**Danio rerio nfatc1 (Nuclear factor of activated T-cells calcineurin-dependent 1)**

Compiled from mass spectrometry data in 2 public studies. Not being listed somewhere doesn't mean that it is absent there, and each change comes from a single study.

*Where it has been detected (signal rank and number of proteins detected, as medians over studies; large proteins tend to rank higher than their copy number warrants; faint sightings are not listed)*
PAC2 cells: #2700 of 6400 (1 study)
atrium: #3400 of 5300 (1 study)
ventricle: #3400 of 5000 (1 study)

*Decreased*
zebrafish PAC2 embryonic cell line cultured cells; day 14 (stationary phase) vs day 8 (exponential phase): 2.4x (n=4)
zebrafish PAC2 embryonic cell line cultured cells; day 28 (late stationary phase) vs day 4 (early exponential phase): 2.7x (n=3)
zebrafish PAC2 embryonic cell line cultured cells; day 18 (early stationary phase) vs day 7 (mid-exponential phase): 1.8x (n=3)